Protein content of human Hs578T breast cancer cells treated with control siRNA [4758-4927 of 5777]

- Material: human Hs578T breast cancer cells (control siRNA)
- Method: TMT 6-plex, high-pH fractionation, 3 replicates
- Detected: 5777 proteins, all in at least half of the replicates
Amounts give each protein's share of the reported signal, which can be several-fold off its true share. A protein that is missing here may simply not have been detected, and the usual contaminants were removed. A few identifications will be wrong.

{"rank": 4758, "gene": "DMXL1", "description": "DmX-like protein 1", "share (ppm)": 12}
{"rank": 4759, "gene": "SNX19", "description": "Sorting nexin-19", "share (ppm)": 12}
{"rank": 4760, "gene": "SYDE1", "description": "Rho GTPase-activating protein SYDE1", "share (ppm)": 12}
{"rank": 4761, "gene": "NFIL3", "description": "Nuclear factor interleukin-3-regulated protein", "share (ppm)": 12}
{"rank": 4762, "gene": "JUND", "description": "Transcription factor JunD", "share (ppm)": 12}
{"rank": 4763, "gene": "PRXL2C", "description": "Peroxiredoxin-like 2C", "share (ppm)": 12}
{"rank": 4764, "gene": "GLTP", "description": "Glycolipid transfer protein", "share (ppm)": 12}
{"rank": 4765, "gene": "DCK", "description": "Deoxycytidine kinase", "share (ppm)": 12}
{"rank": 4766, "gene": "MYO10", "description": "Unconventional myosin-X", "share (ppm)": 12}
{"rank": 4767, "gene": "MGAT2", "description": "Alpha-1,6-mannosyl-glycoprotein 2-beta-N-acetylglucosaminyltransferase", "share (ppm)": 12}
{"rank": 4768, "gene": "PARL", "description": "Presenilin-associated rhomboid-like protein, mitochondrial", "share (ppm)": 12}
{"rank": 4769, "gene": "FIBP", "description": "Acidic fibroblast growth factor intracellular-binding protein", "share (ppm)": 12}
{"rank": 4770, "gene": "HLA-E", "description": "HLA class I histocompatibility antigen, alpha chain E", "share (ppm)": 12}
{"rank": 4771, "gene": "MBD3", "description": "Methyl-CpG-binding domain protein 3", "share (ppm)": 12}
{"rank": 4772, "gene": "SLC30A6", "description": "Zinc transporter 6", "share (ppm)": 12}
{"rank": 4773, "gene": "PRR11", "description": "Proline-rich protein 11", "share (ppm)": 12}
{"rank": 4774, "gene": "MRAS", "description": "Ras-related protein M-Ras", "share (ppm)": 12}
{"rank": 4775, "gene": "JUN", "description": "Transcription factor Jun", "share (ppm)": 12}
{"rank": 4776, "gene": "INTS10", "description": "Integrator complex subunit 10", "share (ppm)": 12}
{"rank": 4777, "gene": "PIGU", "description": "GPI-anchor transamidase component PIGU", "share (ppm)": 12}
{"rank": 4778, "gene": "GAN", "description": "Gigaxonin", "share (ppm)": 12}
{"rank": 4779, "gene": "AKT2", "description": "RAC-beta serine/threonine-protein kinase", "share (ppm)": 12}
{"rank": 4780, "gene": "UPF3B", "description": "Regulator of nonsense transcripts 3B", "share (ppm)": 12}
{"rank": 4781, "gene": "SLC49A4", "description": "Solute carrier family 49 member 4", "share (ppm)": 12}
{"rank": 4782, "gene": "DDX20", "description": "Probable ATP-dependent RNA helicase DDX20", "share (ppm)": 12}
{"rank": 4783, "gene": "NEDD1", "description": "Protein NEDD1", "share (ppm)": 12}
{"rank": 4784, "gene": "BLOC1S5", "description": "Biogenesis of lysosome-related organelles complex 1 subunit 5", "share (ppm)": 12}
{"rank": 4785, "gene": "EOGT", "description": "EGF domain-specific O-linked N-acetylglucosamine transferase", "share (ppm)": 12}
{"rank": 4786, "gene": "CTDP1", "description": "RNA polymerase II subunit A C-terminal domain phosphatase", "share (ppm)": 12}
{"rank": 4787, "gene": "INTS6", "description": "Integrator complex subunit 6", "share (ppm)": 12}
{"rank": 4788, "gene": "HAGH", "description": "Hydroxyacylglutathione hydrolase, mitochondrial", "share (ppm)": 12}
{"rank": 4789, "gene": "SPAG5", "description": "Sperm-associated antigen 5", "share (ppm)": 12}
{"rank": 4790, "gene": "MSI2", "description": "RNA-binding protein Musashi homolog 2", "share (ppm)": 12}
{"rank": 4791, "gene": "SDHAF3", "description": "Succinate dehydrogenase assembly factor 3, mitochondrial", "share (ppm)": 12}
{"rank": 4792, "gene": "EVI5L", "description": "EVI5-like protein", "share (ppm)": 12}
{"rank": 4793, "gene": "SLC66A2", "description": "Solute carrier family 66 member 2", "share (ppm)": 12}
{"rank": 4794, "gene": "SUSD2", "description": "Sushi domain-containing protein 2", "share (ppm)": 12}
{"rank": 4795, "gene": "NT5C2", "description": "Cytosolic purine 5'-nucleotidase", "share (ppm)": 12}
{"rank": 4796, "gene": "DDHD2", "description": "Triacylglycerol hydrolase DDHD2", "share (ppm)": 11}
{"rank": 4797, "gene": "GIGYF1", "description": "GRB10-interacting GYF protein 1", "share (ppm)": 11}
{"rank": 4798, "gene": "CHLSN", "description": "Protein cholesin", "share (ppm)": 11}
{"rank": 4799, "gene": "CMC1", "description": "COX assembly mitochondrial protein homolog", "share (ppm)": 11}
{"rank": 4800, "gene": "GPATCH1", "description": "G patch domain-containing protein 1", "share (ppm)": 11}
{"rank": 4801, "gene": "ETV6", "description": "Transcription factor ETV6", "share (ppm)": 11}
{"rank": 4802, "gene": "ZNF24", "description": "Zinc finger protein 24", "share (ppm)": 11}
{"rank": 4803, "gene": "RTL8C", "description": "Retrotransposon Gag-like protein 8C", "share (ppm)": 11}
{"rank": 4804, "gene": "COMMD4", "description": "COMM domain-containing protein 4", "share (ppm)": 11}
{"rank": 4805, "gene": "SDHD", "description": "Succinate dehydrogenase [ubiquinone] cytochrome b small subunit, mitochondrial", "share (ppm)": 11}
{"rank": 4806, "gene": "VPS72", "description": "Vacuolar protein sorting-associated protein 72 homolog", "share (ppm)": 11}
{"rank": 4807, "gene": "TTC14", "description": "Tetratricopeptide repeat protein 14", "share (ppm)": 11}
{"rank": 4808, "gene": "TIMP1", "description": "Metalloproteinase inhibitor 1", "share (ppm)": 11}
{"rank": 4809, "gene": "ZNF580", "description": "Zinc finger protein 580", "share (ppm)": 11}
{"rank": 4810, "gene": "SESTD1", "description": "SEC14 domain and spectrin repeat-containing protein 1", "share (ppm)": 11}
{"rank": 4811, "gene": "FGD4", "description": "FYVE, RhoGEF and PH domain-containing protein 4", "share (ppm)": 11}
{"rank": 4812, "gene": "PEX13", "description": "Peroxisomal membrane protein PEX13", "share (ppm)": 11}
{"rank": 4813, "gene": "FBLN1", "description": "Fibulin-1", "share (ppm)": 11}
{"rank": 4814, "gene": "RIPK1", "description": "Receptor-interacting serine/threonine-protein kinase 1", "share (ppm)": 11}
{"rank": 4815, "gene": "GSK3A", "description": "Glycogen synthase kinase-3 alpha", "share (ppm)": 11}
{"rank": 4816, "gene": "POLG2", "description": "DNA polymerase subunit gamma-2", "share (ppm)": 11}
{"rank": 4817, "gene": "DMAC2L", "description": "ATP synthase subunit s, mitochondrial", "share (ppm)": 11}
{"rank": 4818, "gene": "FBXW11", "description": "F-box/WD repeat-containing protein 11", "share (ppm)": 11}
{"rank": 4819, "gene": "PARP12", "description": "Protein mono-ADP-ribosyltransferase PARP12", "share (ppm)": 11}
{"rank": 4820, "gene": "EIF1AD", "description": "Probable RNA-binding protein EIF1AD", "share (ppm)": 11}
{"rank": 4821, "gene": "MED20", "description": "Mediator of RNA polymerase II transcription subunit 20", "share (ppm)": 11}
{"rank": 4822, "gene": "SLC25A30", "description": "Kidney mitochondrial carrier protein 1", "share (ppm)": 11}
{"rank": 4823, "gene": "TARBP2", "description": "RISC-loading complex subunit TARBP2", "share (ppm)": 11}
{"rank": 4824, "gene": "COQ3", "description": "Ubiquinone biosynthesis O-methyltransferase, mitochondrial", "share (ppm)": 11}
{"rank": 4825, "gene": "GAS2L1", "description": "GAS2-like protein 1", "share (ppm)": 11}
{"rank": 4826, "gene": "EIF2AK4", "description": "eIF-2-alpha kinase GCN2", "share (ppm)": 11}
{"rank": 4827, "gene": "NHS", "description": "Actin remodeling regulator NHS", "share (ppm)": 11}
{"rank": 4828, "gene": "ARRB1", "description": "Beta-arrestin-1", "share (ppm)": 11}
{"rank": 4829, "gene": "ABL1", "description": "Tyrosine-protein kinase ABL1", "share (ppm)": 11}
{"rank": 4830, "gene": "AKAP1", "description": "A-kinase anchor protein 1, mitochondrial", "share (ppm)": 11}
{"rank": 4831, "gene": "ARHGEF28", "description": "Rho guanine nucleotide exchange factor 28", "share (ppm)": 11}
{"rank": 4832, "gene": "EHMT2", "description": "Histone-lysine N-methyltransferase EHMT2", "share (ppm)": 11}
{"rank": 4833, "gene": "SYNPO2", "description": "Synaptopodin-2", "share (ppm)": 11}
{"rank": 4834, "gene": "BRD8", "description": "Bromodomain-containing protein 8", "share (ppm)": 11}
{"rank": 4835, "gene": "MAP3K7", "description": "Mitogen-activated protein kinase kinase kinase 7", "share (ppm)": 11}
{"rank": 4836, "gene": "RNF213", "description": "E3 ubiquitin-protein ligase RNF213", "share (ppm)": 11}
{"rank": 4837, "gene": "PRMT9", "description": "Protein arginine N-methyltransferase 9", "share (ppm)": 11}
{"rank": 4838, "gene": "MED14", "description": "Mediator of RNA polymerase II transcription subunit 14", "share (ppm)": 11}
{"rank": 4839, "gene": "GALNT4", "description": "Polypeptide N-acetylgalactosaminyltransferase 4", "share (ppm)": 11}
{"rank": 4840, "gene": "EMB", "description": "Embigin", "share (ppm)": 11}
{"rank": 4841, "gene": "FNBP1L", "description": "Formin-binding protein 1-like", "share (ppm)": 11}
{"rank": 4842, "gene": "DUS2", "description": "tRNA-dihydrouridine(20) synthase [NAD(P)+]-like", "share (ppm)": 11}
{"rank": 4843, "gene": "GATC", "description": "Glutamyl-tRNA(Gln) amidotransferase subunit C, mitochondrial", "share (ppm)": 11}
{"rank": 4844, "gene": "ADAM12", "description": "Disintegrin and metalloproteinase domain-containing protein 12", "share (ppm)": 11}
{"rank": 4845, "gene": "PDE4DIP", "description": "Myomegalin", "share (ppm)": 11}
{"rank": 4846, "gene": "AKT3", "description": "RAC-gamma serine/threonine-protein kinase", "share (ppm)": 11}
{"rank": 4847, "gene": "PPP2CA", "description": "Serine/threonine-protein phosphatase 2A catalytic subunit alpha isoform", "share (ppm)": 11}
{"rank": 4848, "gene": "PI4K2B", "description": "Phosphatidylinositol 4-kinase type 2-beta", "share (ppm)": 11}
{"rank": 4849, "gene": "NDRG3", "description": "NDRG family member 3, isoform CRA_c", "share (ppm)": 11}
{"rank": 4850, "gene": "NECTIN3", "description": "Nectin-3", "share (ppm)": 11}
{"rank": 4851, "gene": "GYPC", "description": "Glycophorin-C", "share (ppm)": 11}
{"rank": 4852, "gene": "TGFB2", "description": "Transforming growth factor beta-2 proprotein", "share (ppm)": 11}
{"rank": 4853, "gene": "FBXO28", "description": "F-box only protein 28", "share (ppm)": 11}
{"rank": 4854, "gene": "SRF", "description": "Serum response factor", "share (ppm)": 11}
{"rank": 4855, "gene": "SP4", "description": "Transcription factor Sp4", "share (ppm)": 11}
{"rank": 4856, "gene": "URI1", "description": "Unconventional prefoldin RPB5 interactor 1", "share (ppm)": 11}
{"rank": 4857, "gene": "NUDT1", "description": "Oxidized purine nucleoside triphosphate hydrolase", "share (ppm)": 11}
{"rank": 4858, "gene": "FYN", "description": "Tyrosine-protein kinase Fyn", "share (ppm)": 11}
{"rank": 4859, "gene": "CHMP7", "description": "Charged multivesicular body protein 7", "share (ppm)": 11}
{"rank": 4860, "gene": "F3", "description": "Tissue factor", "share (ppm)": 11}
{"rank": 4861, "gene": "ADGRA3", "description": "Adhesion G protein-coupled receptor A3", "share (ppm)": 11}
{"rank": 4862, "gene": "OTUD7B", "description": "OTU domain-containing protein 7B", "share (ppm)": 11}
{"rank": 4863, "gene": "TOMM7", "description": "Mitochondrial import receptor subunit TOM7 homolog", "share (ppm)": 11}
{"rank": 4864, "gene": "REL", "description": "Proto-oncogene c-Rel", "share (ppm)": 11}
{"rank": 4865, "gene": "SORD", "description": "Sorbitol dehydrogenase", "share (ppm)": 11}
{"rank": 4866, "gene": "NXT1", "description": "NTF2-related export protein 1", "share (ppm)": 11}
{"rank": 4867, "gene": "NUDCD3", "description": "NudC domain-containing protein 3", "share (ppm)": 11}
{"rank": 4868, "gene": "SCAP", "description": "Sterol regulatory element-binding protein cleavage-activating protein", "share (ppm)": 11}
{"rank": 4869, "gene": "ARLN", "description": "Sarcoplasmic/endoplasmic reticulum calcium ATPase regulator ARLN", "share (ppm)": 11}
{"rank": 4870, "gene": "KIF15", "description": "Kinesin-like protein KIF15", "share (ppm)": 11}
{"rank": 4871, "gene": "ASCC2", "description": "Activating signal cointegrator 1 complex subunit 2", "share (ppm)": 11}
{"rank": 4872, "gene": "BCL9L", "description": "B-cell CLL/lymphoma 9-like protein", "share (ppm)": 11}
{"rank": 4873, "gene": "IFT56", "description": "Intraflagellar transport protein 56", "share (ppm)": 11}
{"rank": 4874, "gene": "COX18", "description": "COX18 protein", "share (ppm)": 11}
{"rank": 4875, "gene": "VEPH1", "description": "Ventricular zone-expressed PH domain-containing protein homolog 1", "share (ppm)": 11}
{"rank": 4876, "gene": "BLZF1", "description": "Golgin-45", "share (ppm)": 11}
{"rank": 4877, "gene": "DBR1", "description": "Lariat debranching enzyme", "share (ppm)": 11}
{"rank": 4878, "gene": "RPUSD4", "description": "Pseudouridylate synthase RPUSD4, mitochondrial", "share (ppm)": 11}
{"rank": 4879, "gene": "IFT122", "description": "Intraflagellar transport protein 122 homolog", "share (ppm)": 11}
{"rank": 4880, "gene": "GBP2", "description": "Guanylate-binding protein 2", "share (ppm)": 11}
{"rank": 4881, "gene": "DTNB", "description": "Dystrobrevin beta", "share (ppm)": 11}
{"rank": 4882, "gene": "NCKAP5L", "description": "Nck-associated protein 5-like", "share (ppm)": 11}
{"rank": 4883, "gene": "RANBP6", "description": "Ran-binding protein 6", "share (ppm)": 11}
{"rank": 4884, "gene": "TTC4", "description": "Tetratricopeptide repeat domain 4, isoform CRA_a", "share (ppm)": 11}
{"rank": 4885, "gene": "ERI3", "description": "ERI1 exoribonuclease 3", "share (ppm)": 11}
{"rank": 4886, "gene": "ZWILCH", "description": "Protein zwilch homolog", "share (ppm)": 11}
{"rank": 4887, "gene": "CRYZL1", "description": "Quinone oxidoreductase-like protein 1", "share (ppm)": 11}
{"rank": 4888, "gene": "CIAO1", "description": "Probable cytosolic iron-sulfur protein assembly protein CIAO1", "share (ppm)": 11}
{"rank": 4889, "gene": "CDCA3", "description": "Cell division cycle-associated protein 3", "share (ppm)": 11}
{"rank": 4890, "gene": "ZNF444", "description": "Zinc finger protein 444", "share (ppm)": 11}
{"rank": 4891, "gene": "DNPH1", "description": "5-hydroxymethyl-dUMP N-hydrolase", "share (ppm)": 11}
{"rank": 4892, "gene": "NEDD4L", "description": "E3 ubiquitin-protein ligase NEDD4-like", "share (ppm)": 11}
{"rank": 4893, "gene": "PCDHB8", "description": "Protocadherin beta-8", "share (ppm)": 11}
{"rank": 4894, "gene": "TRAF2", "description": "TNF receptor-associated factor 2", "share (ppm)": 11}
{"rank": 4895, "gene": "USP20", "description": "Ubiquitin carboxyl-terminal hydrolase 20", "share (ppm)": 11}
{"rank": 4896, "gene": "FBXL18", "description": "F-box/LRR-repeat protein 18", "share (ppm)": 11}
{"rank": 4897, "gene": "BABAM1", "description": "BRISC and BRCA1-A complex member 1", "share (ppm)": 11}
{"rank": 4898, "gene": "RAMAC", "description": "RNA guanine-N7 methyltransferase activating subunit", "share (ppm)": 11}
{"rank": 4899, "gene": "RNF126", "description": "E3 ubiquitin-protein ligase RNF126", "share (ppm)": 10}
{"rank": 4900, "gene": "ERCC1", "description": "DNA excision repair protein ERCC-1", "share (ppm)": 10}
{"rank": 4901, "gene": "ZDHHC6", "description": "Palmitoyltransferase ZDHHC6", "share (ppm)": 10}
{"rank": 4902, "gene": "CBX2", "description": "Chromobox protein homolog 2", "share (ppm)": 10}
{"rank": 4903, "gene": "CHST3", "description": "Carbohydrate sulfotransferase 3", "share (ppm)": 10}
{"rank": 4904, "gene": "TMEM245", "description": "Transmembrane protein 245", "share (ppm)": 10}
{"rank": 4905, "gene": "DNAJC30", "description": "DnaJ homolog subfamily C member 30, mitochondrial", "share (ppm)": 10}
{"rank": 4906, "gene": "SUPT20H", "description": "Transcription factor SPT20 homolog", "share (ppm)": 10}
{"rank": 4907, "gene": "BCAR1", "description": "Breast cancer anti-estrogen resistance protein 1", "share (ppm)": 10}
{"rank": 4908, "gene": "NBR1", "description": "Next to BRCA1 gene 1 protein", "share (ppm)": 10}
{"rank": 4909, "gene": "ATXN1", "description": "Ataxin-1", "share (ppm)": 10}
{"rank": 4910, "gene": "INAFM2", "description": "Putative transmembrane protein INAFM2", "share (ppm)": 10}
{"rank": 4911, "gene": "MOCS2", "description": "Molybdopterin synthase catalytic subunit", "share (ppm)": 10}
{"rank": 4912, "gene": "FBXO38", "description": "F-box only protein 38", "share (ppm)": 10}
{"rank": 4913, "gene": "PPP2R5A", "description": "Serine/threonine-protein phosphatase 2A 56 kDa regulatory subunit alpha isoform", "share (ppm)": 10}
{"rank": 4914, "gene": "SLC17A5", "description": "Sialin", "share (ppm)": 10}
{"rank": 4915, "gene": "LRRC32", "description": "Transforming growth factor beta activator LRRC32", "share (ppm)": 10}
{"rank": 4916, "gene": "KRAS", "description": "GTPase KRas", "share (ppm)": 10}
{"rank": 4917, "gene": "CLCN6", "description": "H(+)/Cl(-) exchange transporter 6", "share (ppm)": 10}
{"rank": 4918, "gene": "OGFOD1", "description": "Prolyl 3-hydroxylase OGFOD1", "share (ppm)": 10}
{"rank": 4919, "gene": "RDH13", "description": "Retinol dehydrogenase 13", "share (ppm)": 10}
{"rank": 4920, "gene": "VPS26B", "description": "Vacuolar protein sorting-associated protein 26B", "share (ppm)": 10}
{"rank": 4921, "gene": "SDR39U1", "description": "Epimerase family protein SDR39U1", "share (ppm)": 10}
{"rank": 4922, "gene": "SEC14L1", "description": "SEC14-like protein 1", "share (ppm)": 10}
{"rank": 4923, "gene": "KYAT3", "description": "Kynurenine--oxoglutarate transaminase 3", "share (ppm)": 10}
{"rank": 4924, "gene": "SIRT2", "description": "NAD-dependent protein deacetylase sirtuin-2", "share (ppm)": 10}
{"rank": 4925, "gene": "ACADS", "description": "Short-chain specific acyl-CoA dehydrogenase, mitochondrial", "share (ppm)": 10}
{"rank": 4926, "gene": "HSPA2", "description": "Heat shock-related 70 kDa protein 2", "share (ppm)": 10}
{"rank": 4927, "gene": "PRPH", "description": "Peripherin", "share (ppm)": 10}